**LOC542459 S-(hydroxymethyl)glutathione dehydrogenase, Zea mays**

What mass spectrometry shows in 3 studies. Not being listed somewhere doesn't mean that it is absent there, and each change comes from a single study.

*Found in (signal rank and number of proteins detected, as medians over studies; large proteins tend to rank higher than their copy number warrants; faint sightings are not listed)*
leaf | #460 of 1400 (2 studies, 410 to 520)
root | #440 of 1000 (2 studies, 410 to 470)
root (Zea mays with Herbaspirillum seropedicae) | #550 of 1000 (1 study)

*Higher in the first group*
PEG osmotic stress vs control in tolerant line [leaves of popcorn maize seedlings of the osmotic-tolerant inbred line 1824-2]: 2x (n=3)
PEG osmotic stress vs control in sensitive line [leaves of popcorn maize seedlings of the osmotic-sensitive inbred line 1877-3]: 2x (n=3)

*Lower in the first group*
Herbaspirillum seropedicae HRC54 inoculation vs uninoculated [roots of maize seedlings (var. Dekalb 7815) grown in CaCl2 solution]: 1.7x (n=3)